# Burkholderia cenocepacia K56-2 whole-cell proteome: pglL and O-glycosylation cluster double deletion versus wild type

This strain lacks both the O-glycosylation cluster (OGC), which builds the glycan, and the oligosaccharyltransferase PglL, which transfers it to proteins. It therefore cannot carry out O-linked protein glycosylation. Whole cells of the double mutant and wild-type K56-2 were grown in LB and compared by label-free proteomics.

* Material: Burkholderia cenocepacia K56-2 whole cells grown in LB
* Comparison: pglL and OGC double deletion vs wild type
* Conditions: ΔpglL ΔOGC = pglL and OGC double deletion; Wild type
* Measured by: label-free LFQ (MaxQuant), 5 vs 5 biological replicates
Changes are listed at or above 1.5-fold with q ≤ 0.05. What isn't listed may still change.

Of 2592 proteins tested, 88 were higher and 175 lower in “ΔpglL ΔOGC” than in “Wild type”.

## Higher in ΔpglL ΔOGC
Symbol	Protein	Fold	Same direction in
BCAM2073	Exported protein	4.4×	5/5
hisJ	Periplasmic histidine-binding protein	4.3×	5/5
BCAM0508	Periplasmic binding protein	4×	5/5
pvdA	L-ornithine 5-monooxygenase	3.5×	5/5
orbJ	Ornibactin biosynthesis non-ribosomal peptide synthase	3.5×	5/5
BCAM2718	Lipoprotein	3.4×	5/5
wbiI	Nucleotide sugar epimerase/dehydratase	3.4×	5/5
BCAL2352	Carbonic anhydrase	3.1×	5/5
BCAL1083	Exported alkaline phosphatase	3×	5/5
pstB	Phosphate ABC transporter ATP-binding protein	2.8×	5/5
xenB	Xenobiotic reductase	2.8×	5/5
BCAM1453	LysR family regulatory protein	2.7×	5/5
BCAS0750	Exported protein	2.7×	5/5
BCAL2464	Short chain dehydrogenase	2.7×	5/5
BCAL1274	Phosphate-specific transport system accessory protein PhoU	2.6×	5/5
BCAL1453	Fusaric acid resistance transport protein	2.5×	5/5
BCAL0358	Aminopeptidase	2.5×	5/5
pstS	Phosphate-binding protein PstS	2.5×	5/5
BCAM2427	DUF2827 domain-containing protein	2.4×	5/5
BCAS0724	peptide-methionine (R)-S-oxide reductase	2.4×	5/5
orbK	Ornibactin biosynthesis protein	2.2×	5/5
phoB	Phosphate regulon transcriptional regulatory protein PhoB	2.2×	5/5
BCAL2353	Sulfate transporter	2.1×	5/5
cblA	Giant cable pilus	2.1×	5/5
BCAL0403	peptidoglycan lytic exotransglycosylase	2.1×	5/5
BCAM0492	Transmembrane peptidase	2.1×	4/4
orbI	Ornibactin biosynthesis non-ribosomal peptide synthase	2×	5/5
BCAM1745	Magnesium-transporting ATPase, P-type 1	2×	5/5
BCAL1830	2-nitropropane dioxygenase	2×	5/5
BCAL1040	Glycosyl transferases group 1 protein	1.9×	5/5
BCAM0280	Phospholipid-binding protein	1.9×	5/5
trhO	tRNA uridine(34) hydroxylase	1.9×	5/5
BCAL1039	ABC transporter ATP-binding membrane protein	1.9×	5/5
BCAL2777	N-acetylmuramoyl-L-alanine amidase AmiC	1.8×	5/5
BCAM0016	D-malate dehydrogenase (decarboxylating)	1.8×	5/5
BCAL2973	Exported protein	1.8×	5/5
BCAL3195	DUF3318 domain-containing protein	1.8×	5/5
BCAM1215	Exported protein	1.8×	5/5
murA	UDP-N-acetylglucosamine 1-carboxyvinyltransferase	1.7×	5/5
BCAL1798	Exported protein	1.7×	5/5
BCAM0740	ATP--cob(I)alamin adenosyltransferase	1.7×	5/5
BceJ2315_22780	UPF0246 protein BceJ2315_22780	1.7×	5/5
BCAM1245	phosphoenolpyruvate mutase	1.7×	5/5
BCAM0184	Lectin	1.7×	5/5
edd	Phosphogluconate dehydratase	1.7×	5/5
BCAM2739	MoaA/NifB/PqqE family protein	1.7×	5/5
BCAL1276	Phosphate regulon sensor protein PhoR	1.6×	5/5
ppk	Polyphosphate kinase	1.6×	5/5
BCAL1234	Heat shock protein	1.6×	5/5
BCAL0123	Glycosyltransferase	1.6×	5/5
BCAL0778	N-acetylglucosamine-6-phosphate deacetylase	1.6×	5/5
BCAL1470	Thioesterase	1.6×	5/5
BCAL0946	LysR family regulatory protein	1.6×	5/5
ceoR	LysR family regulatory protein	1.6×	5/5
BCAL1011	Sigma-54 interacting response regulator protein	1.6×	5/5
BceJ2315_26980	UPF0434 protein BceJ2315_26980	1.6×	5/5
nadA	Quinolinate synthase	1.6×	5/5
BCAL3279	Membrane protein	1.6×	5/5
BCAL1921	Globin	1.6×	5/5
rep	ATP-dependent DNA helicase Rep	1.5×	5/5
orbG	Dioxygenase	1.5×	5/5
paaD	Phenylacetic acid degradation protein PaaD	1.5×	4/5
erpA	Putative iron-sulfur cluster insertion protein ErpA	1.5×	5/5
orbE	Ornibactin biosynthesis ABC transport protein	1.5×	5/5
BCAL3038	ABC transporter ATP-binding component	1.5×	5/5

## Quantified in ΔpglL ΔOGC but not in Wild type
Symbol	Protein	Replicates detected
gtaB	UTP--glucose-1-phosphate uridylyltransferase	5/5
BCAM0849	RNA polymerase sigma factor	4/5
bceC	UDP-glucose 6-dehydrogenase	5/5
bceA	mannose-1-phosphate guanylyltransferase	5/5
bceK	Glycosyltransferase	4/5
gca	GDP-mannose 4,6-dehydratase	5/5
bcscQ	Type III secretion system protein	5/5
BCAL2191	Membrane protein	5/5
nudJ	Phosphatase NudJ	5/5
gspK	Type II secretion system protein K	4/5
bcscL	Flagellar assembly protein FliH	4/5
moaD	Molybdopterin synthase sulfur carrier subunit	5/5
BCAM0088	peptidylprolyl isomerase	5/5
BCAM2781	Exported protein	4/5
bcscN	Type 3 secretion system ATPase	4/5
BCAM2027	Exported protein	4/5
bcscJ	Lipoprotein	4/5
BCAL1512	Outer membrane efflux protein	5/5
hpaE	5-carboxy-2-hydroxymuconate semialdehyde dehydrogenase	4/5
BCAL2177	Lipoprotein	4/5
BCAM2681	Lipoprotein	4/5
BCAL3000	Lipoprotein	4/5
BCAM2498	Extracellular solute-binding protein	5/5

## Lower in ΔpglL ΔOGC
Gene name	Description	Fold	Same direction in
BCAL0762	Methyl-accepting chemotaxis protein	17×	2/2
fliC	Flagellin	17×	5/5
BCAM1804	Methyl-accepting chemotaxis protein	6.7×	3/3
aer	Aerotaxis receptor	6.4×	3/3
cheA	Chemotaxis protein CheA	6.1×	5/5
aidA	Nematocidal protein AidA	5.6×	5/5
BCAL0110	Aminotransferase	5.3×	5/5
tar	Methyl-accepting chemotaxis protein	5×	5/5
BCAM1413a	Inclusion body protein	4.7×	2/2
BCAS0292	Inclusion body protein	4.6×	5/5
fliL	Flagellar protein FliL	4.2×	4/4
BCAM2547a	Glyoxalase/bleomycin resistance protein/dioxygenase superfamily protein	4.2×	5/5
BCAL3473	Outer membrane porin	3.8×	5/5
BCAS0256	Porin protein	3.8×	5/5
huvA	Heme receptor protein	3.8×	4/4
adh	2,3-butanediol dehydrogenase	3.7×	3/3
cheB	Protein-glutamate methylesterase/protein-glutamine glutaminase	3.6×	5/5
cheW	Chemotaxis protein CheW	3.5×	5/5
ald	Alanine dehydrogenase	3.1×	5/5
BCAM1398	Porin	3×	5/5
BCAM0505	Membrane-attached protein	2.9×	5/5
dhT	D-hydantoinase/dihydropyrimidinase	2.9×	5/5
BCAM1443	Exported protein	2.8×	5/5
BCAM2308	Leucyl aminopeptidase	2.7×	5/5
maiA	Maleate isomerase	2.7×	4/4
BCAL0584	Outer membrane porin protein	2.6×	5/5
BCAM0953	Extracellular solute-binding protein	2.6×	5/5
BCAL0282	sn-glycerol-3-phosphate-binding periplasmic protein UgpB	2.6×	5/5
BCAM0716	Exported protein	2.5×	4/4
BCAM0507	CsbD-like protein	2.5×	3/3
BCAL2027	Dodecin domain-containing protein	2.4×	5/5
BCAM1800	Uncharacterized protein	2.4×	2/2
BCAM1407	DJ-1/PfpI family protein	2.4×	5/5
BCAL0016	Branched-chain amino acid ABC transporter ATP-binding protein	2.2×	3/3
BCAM1743	Periplasmic solute-binding protein	2.2×	5/5
sbp	Sulfate-binding protein	2.2×	5/5
fliN	Flagellar motor switch protein FliN	2.2×	4/4
BCAL1849	Exported protein	2.2×	5/5
BCAM0504	CsbD-like protein	2.2×	5/5
fliF	Flagellar M-ring protein	2.2×	2/2
fliA	RNA polymerase sigma factor FliA	2.2×	3/3
petB	Cytochrome b	2.1×	5/5
BCAS0735	Metallo peptidase, family M20 unassigned	2.1×	5/5
zmpB	Zinc metalloprotease ZmpB	2.1×	5/5
BCAL0151	Extracellular ligand binding protein	2.1×	5/5
BCAS0678	Uncharacterized protein	2.1×	4/4
BCAM1014	3-demethylubiquinone-9 3-methyltransferase	2.1×	5/5
BCAM2478	Serine-carboxyl peptidase	2×	5/5
petA	Ubiquinol-cytochrome c reductase iron-sulfur subunit	2×	5/5
BCAL1722	Exported chitinase	2×	5/5
BCAL1466	Major Facilitator Superfamily protein	2×	5/5
cheZ	Protein phosphatase CheZ	2×	5/5
BCAL1659	Ribose transport system, permease protein	2×	5/5
BCAM0952	ABC transporter ATP-binding protein	2×	5/5
BCAM2285	Fumarylacetoacetate (FAA) hydrolase family protein	2×	5/5
BCAL0020	Branched-chain amino acid ABC transporter periplasmic substrate binding protein	2×	5/5
BCAM2209	DUF1488 domain-containing protein	2×	5/5
BCAS0126	MarR family regulatory protein/acetyltransferase	2×	5/5
cheY	Chemotaxis protein CheY	2×	5/5
BCAL2703	DUF2278 family protein	2×	5/5
BCAM2207	Uncharacterized protein	1.9×	4/4
BCAL1657	Ribose transport system, substrate-binding protein	1.9×	5/5
BCAM1294	Glutathione transport system permease protein GsiC	1.9×	5/5
BCAM2007	TonB-dependent siderophore receptor	1.9×	5/5
BCAL2828	Exported protein	1.9×	5/5
BCAL0017	Branched-chain amino acid ABC transporter periplasmic protein	1.9×	5/5
BCAM1514	Outer membrane protein	1.9×	5/5
BCAL3008	Outer membrane porin protein	1.9×	5/5
BCAM0299	Zinc-binding alcoholdehydrogenase	1.9×	5/5
BCAM2280	Solute-binding component of ABC transporter	1.9×	5/5
BCAM0190	Aminotransferase-class III	1.9×	5/5
BCAL0334	Periplasmic solute-binding protein	1.9×	5/5
BCAM2284	L-fuconate dehydratase	1.9×	4/4
BCAL0789	DUF4440 domain-containing protein	1.8×	5/5
BCAL0437	Methylated-DNA--protein-cysteine methyltransferase	1.8×	5/5
BCAM2477	Serine peptidase, family S10	1.8×	5/5
BCAM2690	Medium/long-chain acyl-CoA thioesterase YigI	1.8×	5/5
BCAM1146	6-hydroxynicotinate 3-monooxygenase	1.8×	4/4
BCAL1536	Sigma-54 related transcriptional regulatory protein	1.8×	5/5
BCAM2286	Short chain dehydrogenase	1.8×	4/4
BCAL1530	Flp pilus type assembly protein	1.8×	5/5
ggt2	Glutathione hydrolase proenzyme	1.8×	5/5
BCAM0623	Two-component regulatory system, response regulator protein	1.8×	4/4
BCAL2401	Exported protein	1.7×	5/5
acoC	Dihydrolipoyllysine-residue acetyltransferase component of acetoin cleaving system	1.7×	5/5
BCAL1648	Stress-related protein	1.7×	5/5
BCAM2251	Amino acid solute binding component of ABC transporter	1.7×	5/5
BCAL2808	Periplasmic ABC transporter substrate-binding component	1.7×	5/5
BCAL0285	ABC transporter ATP-binding protein	1.7×	5/5
bkdA1	2-oxoisovalerate dehydrogenase subunit alpha	1.7×	5/5
petC	Cytochrome c1	1.7×	5/5
czcC	Cobalt-zinc-cadmium resistance protein	1.7×	5/5
BCAL0287	Outer membrane protein	1.7×	5/5
BCAM2514	2,5-dioxovalerate dehydrogenase	1.7×	5/5
BCAL1868	DUF465 domain-containing protein	1.7×	5/5
BCAM1787	Porin	1.7×	5/5
BCAM1156	Isochorismatase	1.7×	5/5
BCAM2213	Activator of Hsp90 ATPase homologue 1/2-like C-terminal domain-containing protein	1.7×	5/5
BCAL0080	Cytochrome	1.7×	5/5
BCAL3178	LysR family regulatory protein	1.7×	5/5
BCAL1301	Membrane protein	1.7×	5/5
BCAS0773	Exported protein	1.7×	5/5
BCAM1547	Glyoxalase/bleomycin resistance protein/dioxygenase superfamily protein	1.7×	5/5
BCAM0843	Lipoprotein	1.6×	5/5
BCAM0590	Glutathione S-transferase	1.6×	5/5
gltI	Periplasmic glutamate/aspartate-binding protein	1.6×	5/5
pBCA090	Integrase	1.6×	5/5
amiE	Aliphatic amidase (Acylamide amidohydrolase)	1.6×	4/4
BCAM1500	Universal stress protein	1.6×	5/5
BCAM0577	Major Facilitator Superfamily protein	1.6×	5/5
BCAL0266	Cytochrome c4	1.6×	5/5
BCAM1588	Isocitrate lyase	1.6×	5/5
pdxY	Pyridoxal kinase PdxY	1.6×	5/5
BCAM2782	Acetyltransferase protein	1.6×	4/4
BCAM1818	Uncharacterized protein	1.6×	3/3
BCAL1235	3-hydroxyacyl-CoA dehydrogenase	1.6×	5/5
puuB	Gamma-glutamylputrescine oxidoreductase	1.6×	4/4
BCAS0218	Porin	1.6×	5/5
BCAL0812	Ribosome hibernation promoting factor	1.6×	5/5
BCAM0684	Oxidoreductase	1.6×	5/5
BCAL0765	Exported protein	1.6×	5/5
BCAM1292	Glutathione import ATP-binding protein GsiA	1.6×	5/5
BCAS0733	dihydrouracil dehydrogenase (NAD(+))	1.6×	2/2
BCAL2072	Membrane protein	1.6×	5/5
BCAM2095	DNA-binding protein	1.6×	5/5
BCAS0410	Methyltransferase FkbM domain-containing protein	1.6×	5/5
BCAL2636	Fimbriae chaperone	1.6×	2/2
BCAM0491	TonB-dependent receptor	1.6×	5/5
lpdV	Dihydrolipoyl dehydrogenase	1.6×	5/5
bkdB	Dihydrolipoamide acetyltransferase component of pyruvate dehydrogenase complex	1.6×	5/5
BCAL2615	Exported outer membrane porin protein	1.6×	5/5
bkdA2	3-methyl-2-oxobutanoate dehydrogenase (2-methylpropanoyl-transferring)	1.5×	5/5
ugpQ	Glycerophosphoryl diester phosphodiesterase	1.5×	5/5
ctaD	Cytochrome c oxidase subunit 1	1.5×	5/5
BCAL1956	Lipoprotein	1.5×	5/5
BCAM2595	Carboxymuconolactone dehydrogenase family protein	1.5×	5/5
BCAL3297	Ferritin DPS-family DNA binding protein	1.5×	5/5
BCAL1033	Exported protein	1.5×	5/5
rbsK	Ribokinase	1.5×	5/5
BCAM1926	CBS domain-containing protein	1.5×	5/5
BCAM1411	Short-chain dehydrogenase	1.5×	5/5
ycgR	Flagellar brake protein YcgR	1.5×	5/5
acoB	Acetoin:2,6-dichlorophenolindophenol oxidoreductase beta subunit	1.5×	5/5
BCAL1833	Exported protein	1.5×	3/3
acoA	Acetoin:2,6-dichlorophenolindophenol oxidoreductase alpha subunit	1.5×	5/5
hupB	Histone-like DNA-binding phage protein	1.5×	5/5
manB	Phosphomannomutase	1.5×	5/5
BceJ2315_40370	Putative hydro-lyase BceJ2315_40370	1.5×	5/5
BCAM1919	Hypothetical phage protein	1.5×	5/5
BCAM2195	AMP-binding enzyme	1.5×	5/5
BCAM1441	Omega-amino-acid-pyruvate aminotransferase	1.5×	5/5

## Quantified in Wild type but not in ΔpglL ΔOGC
Gene	Protein name	Replicates detected
galE	UDP-glucose 4-epimerase	5/5
BCAL0179	Uncharacterized protein	5/5
BCAL0181	HIT domain-containing protein	5/5
flgL	Flagellar hook-associated protein 3 (HAP3)	5/5
BCAM1744	Serine peptidase, family S9	5/5
BCAM1732	Porin	5/5
hmuT	Hemin transport system, substrate-binding protein	5/5
BCAL0960	O-antigen polymerase family protein	5/5
EPZ90837.1		5/5
fliM	Flagellar motor switch protein FliM	5/5
BCAL1086	Lipoprotein	5/5
hmpA	Flavohemoprotein	4/5
BCAL0057	Small-conductance mechanosensitive channel	4/5
BCAM1572	Methyl-accepting chemotaxis protein	5/5
BCAS0734	Pyridine nucleotide-disulphide oxidoreductase family protein	4/5
fliO	Flagellar protein	4/5
BCAL1527	Flp type pilus assembly protein	5/5
BCAL1791	YbaK/aminoacyl-tRNA synthetase-associated domain-containing protein	4/5
BCAM2674	Cytochrome oxidase subunit I	4/5
wbxA	Glycosyltransferase	5/5
BCAL1030	Pirin-like protein	4/5
BCAL2974	Membrane protein	5/5
BCAM0755	Glycosyltransferase	4/5
cheD	Probable chemoreceptor glutamine deamidase CheD	4/5

Chemotaxis receptors and flagellin show the largest falls, alongside AidA, HuvA and several porins. The rise of ornibactin biosynthesis and Pho regulon proteins repeats what is seen in the single deletions. As in the OGC single mutant, cepacian exopolysaccharide enzymes (BceA, BceC, BceK, Gca, GtaB) were detected only in the double mutant.